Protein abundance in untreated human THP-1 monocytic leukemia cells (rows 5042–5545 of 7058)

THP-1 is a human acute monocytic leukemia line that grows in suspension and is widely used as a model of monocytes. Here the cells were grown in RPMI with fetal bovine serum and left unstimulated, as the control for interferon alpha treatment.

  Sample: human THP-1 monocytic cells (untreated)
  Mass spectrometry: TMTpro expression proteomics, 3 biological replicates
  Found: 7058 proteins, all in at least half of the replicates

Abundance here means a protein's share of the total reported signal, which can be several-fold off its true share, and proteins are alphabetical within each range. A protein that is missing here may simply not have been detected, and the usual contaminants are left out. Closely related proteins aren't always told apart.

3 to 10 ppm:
  ACAD10 – Acyl-CoA dehydrogenase family member 10
  ACP2 – Lysosomal acid phosphatase
  ACTR6 – Actin-related protein 6
  ACTR8 – Actin-related protein 8
  ADGRA2 – Adhesion G protein-coupled receptor A2
  ADO – 2-aminoethanethiol dioxygenase
  ADPRS – ADP-ribosylhydrolase ARH3
  AGMAT – Guanidino acid hydrolase, mitochondrial
  AGT – Angiotensinogen
  AKR1C2 – Aldo-keto reductase family 1 member C2
  ALG1 – Chitobiosyldiphosphodolichol beta-mannosyltransferase
  ALG9 – Alpha-1,2-mannosyltransferase ALG9
  AMBRA1 – Activating molecule in BECN1-regulated autophagy protein 1
  AP1S1 – AP-1 complex subunit sigma-1A
  AP4E1 – AP-4 complex subunit epsilon-1
  AP5Z1 – AP-5 complex subunit zeta-1
  ARK2N – Protein ARK2N
  ARL13B – ADP-ribosylation factor-like protein 13B
  ATR – Serine/threonine-protein kinase ATR
  ATXN1L – Ataxin-1-like
  ATXN3 – Ataxin-3
  B3GLCT – Beta-1,3-glucosyltransferase
  BCL7C – B-cell CLL/lymphoma 7 protein family member C
  BET1 – BET1 homolog
  BLTP2 – Bridge-like lipid transfer protein family member 2
  C1orf52 – UPF0690 protein C1orf52
  CABIN1 – Calcineurin-binding protein cabin-1
  CCDC32 – Coiled-coil domain-containing protein 32
  CDK5RAP1 – Mitochondrial tRNA methylthiotransferase CDK5RAP1
  CEBPB – CCAAT/enhancer-binding protein beta
  CENPM – Centromere protein M
  CEP57 – Centrosomal protein of 57 kDa
  CERS1 – Ceramide synthase 1
  CES3 – Carboxylesterase 3
  CHD9 – Chromodomain-helicase-DNA-binding protein 9
  CHPF2 – Chondroitin sulfate glucuronyltransferase
  CHUK – Inhibitor of nuclear factor kappa-B kinase subunit alpha
  CLGN – Calmegin
  CMTM6 – CKLF-like MARVEL transmembrane domain-containing protein 6
  CNOT7 – CCR4-NOT transcription complex subunit 7
  COMMD9 – COMM domain-containing protein 9
  COX20 – Cytochrome c oxidase assembly protein COX20, mitochondrial
  CPAP – Centrosomal P4.1-associated protein
  CUTC – Copper homeostasis protein cutC homolog
  CYB5R4 – Cytochrome b5 reductase 4
  CYLD – Ubiquitin carboxyl-terminal hydrolase CYLD
  CYTH4 – Cytohesin-4
  DAPK3 – Death-associated protein kinase 3
  DDX31 – ATP-dependent DNA helicase DDX31
  DEUP1 – Deuterosome assembly protein 1
  DHRS7B – Dehydrogenase/reductase SDR family member 7B
  DHTKD1 – 2-oxoadipate dehydrogenase complex component E1
  DIPK2A – Divergent protein kinase domain 2A
  DOT1L – Histone-lysine N-methyltransferase, H3 lysine-79 specific
  DUS2 – tRNA-dihydrouridine(20) synthase [NAD(P)+]-like
  DUSP11 – RNA/RNP complex-1-interacting phosphatase
  ERCC2 – General transcription and DNA repair factor IIH helicase subunit XPD
  ERCC3 – General transcription and DNA repair factor IIH helicase/translocase subunit XPB
  ETNK1 – Ethanolamine kinase 1
  EYA3 – Protein phosphatase EYA3
  FADS2 – Acyl-CoA 6-desaturase
  FAM151B – Protein FAM151B
  FAM210A – Protein FAM210A
  FBXL12 – F-box/LRR-repeat protein 12
  FBXO30 – F-box only protein 30
  FBXO38 – F-box only protein 38
  FBXO6 – F-box only protein 6
  FDX1 – Adrenodoxin, mitochondrial
  FIBP – Acidic fibroblast growth factor intracellular-binding protein
  FIZ1 – Flt3-interacting zinc finger protein 1
  FUT4 – Alpha-(1,3)-fucosyltransferase 4
  FYB1 – FYN-binding protein 1
  GEN1 – Flap endonuclease GEN homolog 1
  GLT8D1 – Glycosyltransferase 8 domain-containing protein 1
  GNAI1 – Guanine nucleotide-binding protein G(i) subunit alpha-1
  GNB3 – Guanine nucleotide-binding protein G(I)/G(S)/G(T) subunit beta-3
  GPN3 – GPN-loop GTPase 3
  GPS2 – G protein pathway suppressor 2
  GPT2 – Alanine aminotransferase 2
  GRAMD1A – Protein Aster-A
  GRK6 – G protein-coupled receptor kinase 6
  GTPBP3 – 5-taurinomethyluridine-[tRNA] synthase subunit GTPB3, mitochondrial
  HDAC3 – Histone deacetylase 3
  HELZ – Probable helicase with zinc finger domain
  HMG20B – SWI/SNF-related matrix-associated actin-dependent regulator of chromatin subfamily E member 1-related
  HMGXB4 – HMG domain-containing protein 4
  ING3 – Inhibitor of growth protein 3
  INTS6 – Integrator complex subunit 6
  IPO13 – Importin-13
  IPO8 – Importin-8
  ITGAV – Integrin alpha-V
  JAGN1 – Protein jagunal homolog 1
  JAK2 – Tyrosine-protein kinase JAK2
  KANSL1 – KAT8 regulatory NSL complex subunit 1
  KAT2A – Histone acetyltransferase KAT2A
  KAT6A – Histone acetyltransferase KAT6A
  KBTBD2 – Kelch repeat and BTB domain-containing protein 2
  KCNQ5 – Potassium voltage-gated channel subfamily KQT member 5
  KDM4B – Lysine-specific demethylase 4B
  KMT2D – Histone-lysine N-methyltransferase 2D
  LAMP5 – Lysosome-associated membrane glycoprotein 5
  LAMTOR4 – Ragulator complex protein LAMTOR4
  LATS1 – Serine/threonine-protein kinase LATS1
  LIN54 – Protein lin-54 homolog
  LPL – Lipoprotein lipase
  LRG1 – Leucine-rich alpha-2-glycoprotein
  LRP1 – Prolow-density lipoprotein receptor-related protein 1
  LRRC20 – Leucine-rich repeat-containing protein 20
  LYRM2 – LYR motif-containing protein 2
  MAF1 – Repressor of RNA polymerase III transcription MAF1 homolog
  MAN2B2 – Epididymis-specific alpha-mannosidase
  MAP4K2 – Mitogen-activated protein kinase kinase kinase kinase 2
  MARCHF5 – E3 ubiquitin-protein ligase MARCHF5
  MATK – Megakaryocyte-associated tyrosine-protein kinase
  MED25 – Mediator of RNA polymerase II transcription subunit 25
  MFN1 – Mitofusin-1
  MICU2 – Calcium uptake protein 2, mitochondrial
  MIEN1 – Migration and invasion enhancer 1
  MKRN1 – E3 ubiquitin-protein ligase makorin-1
  MND1 – Meiotic nuclear division protein 1 homolog
  MTERF4 – Transcription termination factor 4, mitochondrial
  MTMR8 – Phosphatidylinositol-3,5-bisphosphate 3-phosphatase MTMR8
  MYD88 – Myeloid differentiation primary response protein MyD88
  MYL6B – Myosin light chain 6B
  NAA20 – N-alpha-acetyltransferase 20
  NABP2 – SOSS complex subunit B1
  NCOA4 – Nuclear receptor coactivator 4
  NHSL1 – NHS-like protein 1
  NLRX1 – NLR family member X1
  NOMO1 – BOS complex subunit NOMO1
  NPTX1 – Neuronal pentraxin-1
  NUBPL – Iron-sulfur cluster transfer protein NUBPL
  NUDT14 – Uridine diphosphate glucose pyrophosphatase NUDT14
  OPTN – Optineurin
  OSBPL11 – Oxysterol-binding protein-related protein 11
  PAN2 – PAN2-PAN3 deadenylation complex catalytic subunit PAN2
  PARVB – Beta-parvin
  PC – Pyruvate carboxylase, mitochondrial
  PCYOX1 – Prenylcysteine oxidase 1
  PDCD2L – Programmed cell death protein 2-like
  PEF1 – Peflin
  PEX13 – Peroxisomal membrane protein PEX13
  PGK2 – Phosphoglycerate kinase 2
  PHF12 – PHD finger protein 12
  PI4K2A – Phosphatidylinositol 4-kinase type 2-alpha
  PIK3R2 – Phosphatidylinositol 3-kinase regulatory subunit beta
  PITHD1 – PITH domain-containing protein 1
  PLA2G4A – Cytosolic phospholipase A2
  POLG – DNA polymerase subunit gamma-1
  POLR1H – DNA-directed RNA polymerase I subunit RPA12
  POLR2F – DNA-directed RNA polymerases I, II, and III subunit RPABC2
  POLR3F – DNA-directed RNA polymerase III subunit RPC6
  POMP – Proteasome maturation protein
  PON2 – Serum paraoxonase/arylesterase 2
  PPP1R18 – Phostensin
  PPP1R3G – Protein phosphatase 1 regulatory subunit 3G
  PPP3CC – Serine/threonine-protein phosphatase 2B catalytic subunit gamma isoform
  PRG2 – Bone marrow proteoglycan
  PRMT9 – Protein arginine N-methyltransferase 9
  PROSER2 – Proline and serine-rich protein 2
  PTPN9 – Tyrosine-protein phosphatase non-receptor type 9
  PUS3 – tRNA pseudouridine(38/39) synthase
  PUS7L – Pseudouridylate synthase PUS7L
  RAB24 – Ras-related protein Rab-24
  RAB6B – Ras-related protein Rab-6B
  RABGAP1L – Rab GTPase-activating protein 1-like
  RAI1 – Retinoic acid-induced protein 1
  RALB – Ras-related protein Ral-B
  RALGAPB – Ral GTPase-activating protein subunit beta
  RBM4B – RNA-binding protein 4B
  RFX7 – DNA-binding protein RFX7
  RHBDF2 – Inactive rhomboid protein 2
  RHOC – Rho-related GTP-binding protein RhoC
  RIN1 – Ras and Rab interactor 1
  RNF17 – RING finger protein 17
  RPP25 – Ribonuclease P protein subunit p25
  RPUSD4 – Pseudouridylate synthase RPUSD4, mitochondrial
  RRAGA – Ras-related GTP-binding protein A
  SDCCAG8 – Serologically defined colon cancer antigen 8
  SDK1 – Protein sidekick-1
  SDR39U1 – Epimerase family protein SDR39U1
  SENP7 – Sentrin-specific protease 7
  SGF29 – SAGA-associated factor 29
  SIRT6 – NAD-dependent protein deacylase sirtuin-6
  SLC1A4 – Neutral amino acid transporter A
  SLC20A2 – Sodium-dependent phosphate transporter 2
  SLC25A46 – Mitochondrial outer membrane protein SLC25A46
  SLC29A1 – Equilibrative nucleoside transporter 1
  SLC44A1 – Choline transporter-like protein 1
  SMG5 – Nonsense-mediated mRNA decay factor SMG5
  SMYD5 – Protein-lysine N-trimethyltransferase SMYD5
  SNAPC4 – snRNA-activating protein complex subunit 4
  SNX17 – Sorting nexin-17
  SPIN1 – Spindlin-1
  SRR – Serine racemase
  STK17B – Serine/threonine-protein kinase 17B
  STX10 – Syntaxin-10
  TANGO6 – Transport and Golgi organization protein 6 homolog
  TARBP1 – tRNA (guanosine(18)-2'-O)-methyltransferase TARBP1
  TBC1D23 – TBC1 domain family member 23
  TBP – TATA-box-binding protein
  TDP2 – Tyrosyl-DNA phosphodiesterase 2
  THUMPD2 – U6 snRNA (guanine-N(2))-methyltransferase THUMPD2
  TLE1 – Transducin-like enhancer protein 1
  TMED5 – Transmembrane emp24 domain-containing protein 5
  TMEM141 – Transmembrane protein 141
  TMEM161A – Transmembrane protein 161A
  TMEM205 – Transmembrane protein 205
  TMPPE – Transmembrane protein with metallophosphoesterase domain
  TMUB1 – Transmembrane and ubiquitin-like domain-containing protein 1
  TMX4 – Thioredoxin-related transmembrane protein 4
  TOR1B – Torsin-1B
  TPGS1 – Tubulin polyglutamylase complex subunit 1
  TPST2 – Protein-tyrosine sulfotransferase 2
  TRAM2 – Translocating chain-associated membrane protein 2
  TRIM5 – Tripartite motif-containing protein 5
  TTF1 – Transcription termination factor 1
  TUBGCP4 – Gamma-tubulin complex component 4
  TWNK – Twinkle mtDNA helicase
  TYW5 – tRNA wybutosine-synthesizing protein 5
  UEVLD – Ubiquitin-conjugating enzyme E2 variant 3
  UQCC1 – Ubiquinol-cytochrome c reductase complex assembly factor 1
  USP1 – Ubiquitin carboxyl-terminal hydrolase 1
  USP25 – Ubiquitin carboxyl-terminal hydrolase 25
  VPS26C – Vacuolar protein sorting-associated protein 26C
  VRK2 – Serine/threonine-protein kinase VRK2
  VWF – von Willebrand factor
  WDCP – WD repeat and coiled-coil-containing protein
  WDR20 – WD repeat-containing protein 20
  WDR62 – WD repeat-containing protein 62
  WDSUB1 – WD repeat, SAM and U-box domain-containing protein 1
  WT1 – Wilms tumor protein
  XPA – DNA repair protein complementing XP-A cells
  XPO4 – Exportin-4
  ZC3H3 – Zinc finger CCCH domain-containing protein 3
  ZCCHC7 – Zinc finger CCHC domain-containing protein 7
  ZNF281 – Zinc finger protein 281
  ZNF317 – Zinc finger protein 317
  ZNF48 – Zinc finger protein 48
  ZNF521 – Zinc finger protein 521
  ZNF806 – Zinc finger protein 806
  ZNF91 – Zinc finger protein 91

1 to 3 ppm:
  ABCB7 – Iron-sulfur clusters transporter ABCB7, mitochondrial
  ABHD12 – Lysophosphatidylserine lipase ABHD12
  ABHD17A – Alpha/beta hydrolase domain-containing protein 17A
  ADCY7 – Adenylate cyclase type 7
  ADGRG5 – Adhesion G-protein coupled receptor G5
  AFG2B – ATPase family gene 2 protein homolog B
  AMOTL1 – Angiomotin-like protein 1
  ANAPC16 – Anaphase-promoting complex subunit 16
  ANAPC2 – Anaphase-promoting complex subunit 2
  ANKRD11 – Ankyrin repeat domain-containing protein 11
  ANKRD27 – Ankyrin repeat domain-containing protein 27
  ANXA3 – Annexin A3
  AP1AR – AP-1 complex-associated regulatory protein
  APOBEC3B – DNA dC->dU-editing enzyme APOBEC-3B
  ARHGAP26 – Rho GTPase-activating protein 26
  ARL1 – ADP-ribosylation factor-like protein 1
  ARL6IP6 – ADP-ribosylation factor-like protein 6-interacting protein 6
  ATE1 – Arginyl-tRNA--protein transferase 1
  ATN1 – Atrophin-1
  ATP11C – Phospholipid-transporting ATPase IG
  ATP6V0A2 – V-type proton ATPase 116 kDa subunit a 2
  ATP8B4 – Probable phospholipid-transporting ATPase IM
  BBX – HMG box transcription factor BBX
  BCL11A – BCL11 transcription factor A
  BCL7A – B-cell CLL/lymphoma 7 protein family member A
  BEGAIN – Brain-enriched guanylate kinase-associated protein
  BLOC1S6 – Biogenesis of lysosome-related organelles complex 1 subunit 6
  BRAF – Serine/threonine-protein kinase B-raf
  C15orf39 – Uncharacterized protein C15orf39
  C19orf47 – Uncharacterized protein C19orf47
  C1GALT1C1 – C1GALT1-specific chaperone 1
  C4A – Complement C4-A
  CCDC117 – Coiled-coil domain-containing protein 117
  CCDC61 – Centrosomal protein CCDC61
  CCPG1 – Cell cycle progression protein 1
  CD36 – Platelet glycoprotein 4
  CD84 – SLAM family member 5
  CDC42SE2 – CDC42 small effector protein 2
  CDC7 – Cell division cycle 7-related protein kinase
  CDCA5 – Sororin
  CDH6 – Cadherin-6
  CDK17 – Cyclin-dependent kinase 17
  CEBPD – CCAAT/enhancer-binding protein delta
  CEP152 – Centrosomal protein of 152 kDa
  CHCHD4 – Mitochondrial intermembrane space import and assembly protein 40
  CIAO2A – Cytosolic iron-sulfur assembly component 2A
  CIC – Protein capicua homolog
  CKS2 – Cyclin-dependent kinases regulatory subunit 2
  COG6 – Conserved oligomeric Golgi complex subunit 6
  COQ6 – Ubiquinone biosynthesis monooxygenase COQ6, mitochondrial
  COX7C – Cytochrome c oxidase subunit 7C, mitochondrial
  CPQ – Carboxypeptidase Q
  CRACR2A – EF-hand calcium-binding domain-containing protein 4B
  CSNK1G2 – Casein kinase I isoform gamma-2
  CTSO – Cathepsin O
  CTTNBP2NL – CTTNBP2 N-terminal-like protein
  CYB5A – Cytochrome b5
  CYP20A1 – Cytochrome P450 20A1
  DCAF5 – DDB1- and CUL4-associated factor 5
  DDHD1 – Phospholipase DDHD1
  DENND1A – DENN domain-containing protein 1A
  DENND2D – DENN domain-containing protein 2D
  DHX34 – Probable ATP-dependent RNA helicase DHX34
  DHX35 – Probable ATP-dependent RNA helicase DHX35
  DLGAP4 – Disks large-associated protein 4
  DMXL1 – DmX-like protein 1
  DNAJC15 – DnaJ homolog subfamily C member 15
  DNMT3A – DNA (cytosine-5)-methyltransferase 3A
  DPCD – Protein DPCD
  DTL – Denticleless protein homolog
  E2F8 – Transcription factor E2F8
  EAF2 – ELL-associated factor 2
  ECT2 – Protein ECT2
  EDEM1 – ER degradation-enhancing alpha-mannosidase-like protein 1
  EIF5A2 – Eukaryotic translation initiation factor 5A-2
  ENDOD1 – Endonuclease domain-containing 1 protein
  ENO3 – Beta-enolase
  ERCC6 – DNA excision repair protein ERCC-6
  FAM204A – Protein FAM204A
  FARS2 – Phenylalanine--tRNA ligase, mitochondrial
  FBXL18 – F-box/LRR-repeat protein 18
  FBXO11 – F-box only protein 11
  FCHSD1 – F-BAR and double SH3 domains protein 1
  FGL2 – Fibroleukin
  FRMD8 – FERM domain-containing protein 8
  FXN – Frataxin, mitochondrial
  GAN – Gigaxonin
  GAPT – Protein GAPT
  GIMAP2 – GTPase IMAP family member 2
  GIPC1 – PDZ domain-containing protein GIPC1
  GLCCI1 – Glucocorticoid-induced transcript 1 protein
  GON7 – EKC/KEOPS complex subunit GON7
  GPBP1 – Vasculin
  GPC3 – Glypican-3
  GTF3A – Transcription factor IIIA
  H2BC3 – Histone H2B type 1-B
  HEATR6 – HEAT repeat-containing protein 6
  HEMK2 – Methyltransferase HEMK2
  HPDL – 4-hydroxyphenylpyruvate dioxygenase-like protein
  HPS4 – BLOC-3 complex member HPS4
  ICAM2 – Intercellular adhesion molecule 2
  ICE2 – Little elongation complex subunit 2
  IFNGR1 – Interferon gamma receptor 1
  IFT88 – Intraflagellar transport protein 88 homolog
  IGFBP7 – Insulin-like growth factor-binding protein 7
  IL17RA – Interleukin-17 receptor A
  IL1RAP – Interleukin-1 receptor accessory protein
  IL3RA – Interleukin-3 receptor subunit alpha
  ING5 – Inhibitor of growth protein 5
  IRF7 – Interferon regulatory factor 7
  IRS2 – Insulin receptor substrate 2
  ITSN1 – Intersectin-1
  KANK2 – KN motif and ankyrin repeat domain-containing protein 2
  KANSL3 – KAT8 regulatory NSL complex subunit 3
  KCTD3 – BTB/POZ domain-containing protein KCTD3
  KCTD5 – BTB/POZ domain-containing protein KCTD5
  KDM2B – Lysine-specific demethylase 2B
  KHK – Ketohexokinase
  KIAA0586 – Protein TALPID3
  KIF1B – Kinesin-like protein KIF1B
  KMT2C – Histone-lysine N-methyltransferase 2C
  L3MBTL2 – Lethal(3)malignant brain tumor-like protein 2
  LCAT – Phosphatidylcholine-sterol acyltransferase
  LIMK2 – LIM domain kinase 2
  MAN2A2 – Alpha-mannosidase 2x
  MAP2K6 – Dual specificity mitogen-activated protein kinase kinase 6
  MAP4K1 – Mitogen-activated protein kinase kinase kinase kinase 1
  MBOAT7 – Membrane-bound acylglycerophosphatidylinositol O-acyltransferase MBOAT7
  MCRS1 – Microspherule protein 1
  ME3 – NADP-dependent malic enzyme, mitochondrial
  MED18 – Mediator of RNA polymerase II transcription subunit 18
  MED31 – Mediator of RNA polymerase II transcription subunit 31
  MEF2C – Myocyte-specific enhancer factor 2C
  MGST2 – Microsomal glutathione S-transferase 2
  MLLT10 – Protein AF-10
  MPP2 – MAGUK p55 subfamily member 2
  MRPL51 – Large ribosomal subunit protein mL51
  MT1B – Metallothionein-1B
  MTFR1 – Mitochondrial fission regulator 1
  MTFR1L – Mitochondrial fission regulator 1-like
  MTG2 – Mitochondrial ribosome-associated GTPase 2
  MVB12A – Multivesicular body subunit 12A
  MYB – Transcriptional activator Myb
  MYO18B – Unconventional myosin-XVIIIb
  NAA30 – N-alpha-acetyltransferase 30
  NACA2 – Nascent polypeptide-associated complex subunit alpha-2
  NARS2 – Asparaginyl-tRNA synthetase
  NCR3LG1 – Natural cytotoxicity triggering receptor 3 ligand 1
  NDUFAF1 – Complex I intermediate-associated protein 30, mitochondrial
  NEK7 – Serine/threonine-protein kinase Nek7
  NFKB2 – Nuclear factor NF-kappa-B p100 subunit
  NFKBIB – NF-kappa-B inhibitor beta
  NHEJ1 – Non-homologous end-joining factor 1
  NID1 – Nidogen-1
  NISCH – Nischarin
  NOPCHAP1 – NOP protein chaperone 1
  NRDE2 – Nuclear exosome regulator NRDE2
  NRP1 – Neuropilin-1
  NSUN4 – 5-cytosine rRNA methyltransferase NSUN4
  NSUN5P2 – Putative methyltransferase NSUN5C
  NUDT18 – 8-oxo-dGDP phosphatase NUDT18
  NUDT7 – Peroxisomal coenzyme A diphosphatase NUDT7
  NUFIP1 – FMR1-interacting protein NUFIP1
  OARD1 – ADP-ribose glycohydrolase OARD1
  OASL – 2'-5'-oligoadenylate synthase-like protein
  OSBPL2 – Oxysterol-binding protein-related protein 2
  PARL – Presenilin-associated rhomboid-like protein, mitochondrial
  PDLIM4 – PDZ and LIM domain protein 4
  PHF21A – PHD finger protein 21A
  PHKA2 – Phosphorylase b kinase regulatory subunit alpha, liver isoform
  PHKG2 – Phosphorylase b kinase gamma catalytic chain, liver/testis isoform
  PHYH – Phytanoyl-CoA dioxygenase, peroxisomal
  PKN2 – Serine/threonine-protein kinase N2
  PKP4 – Plakophilin-4
  PLD1 – Phospholipase D1
  PLEKHB2 – Pleckstrin homology domain-containing family B member 2
  PPCDC – Phosphopantothenoylcysteine decarboxylase
  PPM1E – Protein phosphatase 1E
  PPM1L – Protein phosphatase 1L
  PPP3CB – Serine/threonine-protein phosphatase 2B catalytic subunit beta isoform
  PRDM2 – PR domain zinc finger protein 2
  PSEN1 – Presenilin-1
  PSTPIP1 – Proline-serine-threonine phosphatase-interacting protein 1
  PTAR1 – Protein prenyltransferase alpha subunit repeat-containing protein 1
  PTDSS2 – Phosphatidylserine synthase 2
  PTGR2 – Prostaglandin reductase 2
  PUS10 – tRNA pseudouridine synthase Pus10
  R3HCC1 – R3H and coiled-coil domain-containing protein 1
  RAP1GAP2 – Rap1 GTPase-activating protein 2
  RASSF1 – Ras association domain-containing protein 1
  RENBP – N-acylglucosamine 2-epimerase
  REV3L – DNA polymerase zeta catalytic subunit
  RIOX2 – Ribosomal oxygenase 2
  RMC1 – Regulator of MON1-CCZ1 complex
  RMI1 – RecQ-mediated genome instability protein 1
  RNF185 – E3 ubiquitin-protein ligase RNF185
  RNF220 – E3 ubiquitin-protein ligase RNF220
  RPP14 – Ribonuclease P protein subunit p14
  SAP30L – Histone deacetylase complex subunit SAP30L
  SAPCD2 – Suppressor APC domain-containing protein 2
  SCIN – Scinderin
  SEC11C – Signal peptidase complex catalytic subunit SEC11C
  SELENOF – Selenoprotein F
  SETMAR – Histone-lysine N-methyltransferase SETMAR
  SF3B5 – Splicing factor 3B subunit 5
  SHFL – Shiftless antiviral inhibitor of ribosomal frameshifting protein
  SHOX2 – Short stature homeobox protein 2
  SIRT2 – NAD-dependent protein deacetylase sirtuin-2
  SIRT5 – NAD-dependent protein deacylase sirtuin-5, mitochondrial
  SKA1 – SKA complex subunit 1
  SLC12A2 – Solute carrier family 12 member 2
  SLC35E1 – Solute carrier family 35 member E1
  SLC38A1 – Sodium-coupled neutral amino acid symporter 1
  SLX4 – Structure-specific endonuclease subunit SLX4
  SMARCD1 – SWI/SNF-related matrix-associated actin-dependent regulator of chromatin subfamily D member 1
  SP2 – Transcription factor Sp2
  SSBP4 – Single-stranded DNA-binding protein 4
  STX11 – Syntaxin-11
  STXBP6 – Syntaxin-binding protein 6
  SYNJ2BP – Synaptojanin-2-binding protein
  TADA1 – Transcriptional adapter 1
  TAF3 – Transcription initiation factor TFIID subunit 3
  TANC1 – Protein TANC1
  TBC1D24 – TBC1 domain family member 24
  TBC1D31 – TBC1 domain family member 31
  TBCEL – Tubulin-specific chaperone cofactor E-like protein
  TET2 – Methylcytosine dioxygenase TET2
  TFB1M – Dimethyladenosine transferase 1, mitochondrial
  TGFBRAP1 – Transforming growth factor-beta receptor-associated protein 1
  TICRR – Treslin
  TMEM128 – Transmembrane protein 128
  TRAF3IP3 – TRAF3-interacting JNK-activating modulator
  TRAPPC10 – Trafficking protein particle complex subunit 10
  TRAPPC5 – Trafficking protein particle complex subunit 5
  TRIM4 – E3 ubiquitin-protein ligase TRIM4
  TRMT61A – tRNA (adenine(58)-N(1))-methyltransferase catalytic subunit TRMT61A
  TTC28 – Tetratricopeptide repeat protein 28
  TYW1 – S-adenosyl-L-methionine-dependent tRNA 4-demethylwyosine synthase TYW1
  UBAC2 – Ubiquitin-associated domain-containing protein 2
  UBQLN2 – Ubiquilin-2
  UNC93B1 – Protein unc-93 homolog B1
  USP40 – Ubiquitin carboxyl-terminal hydrolase 40
  VAMP2 – Vesicle-associated membrane protein 2
  VCAM1 – Vascular cell adhesion protein 1
  WASF1 – Actin-binding protein WASF1
  WDR45B – WD repeat domain phosphoinositide-interacting protein 3
  XPO6 – Exportin-6
  XXYLT1 – Xyloside xylosyltransferase 1
  ZBTB14 – Zinc finger and BTB domain-containing protein 14
  ZBTB5 – Zinc finger and BTB domain-containing protein 5
  ZDHHC17 – Palmitoyltransferase ZDHHC17
  ZNF131 – Zinc finger protein 131
  ZNF33B – Zinc finger protein 33B
  ZNF562 – Zinc finger protein 562
  ZNF587 – Zinc finger protein 587
  ZNF773 – Zinc finger protein 773
  ZNF808 – Zinc finger protein 808
  ZNF850 – Zinc finger protein 850
  ZNF878 – Zinc finger protein 878
  ZNHIT1 – Zinc finger HIT domain-containing protein 1
  ZNHIT3 – Zinc finger HIT domain-containing protein 3
  ZYG11B – Protein zyg-11 homolog B